**MCRIP1, MAPK regulated corepressor interacting protein 1, Sus scrofa**

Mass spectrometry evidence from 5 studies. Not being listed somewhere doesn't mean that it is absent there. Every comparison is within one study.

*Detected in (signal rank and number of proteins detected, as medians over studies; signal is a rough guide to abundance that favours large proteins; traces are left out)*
pancreas: rank 2700 of 6500 (2 studies, 2300 to 3100)
cerebral cortex: rank 2400 of 4600 (1 study)
pancreatic ductal organoids: rank 3600 of 8300 (1 study)
lung: rank 3000 of 4600 (1 study)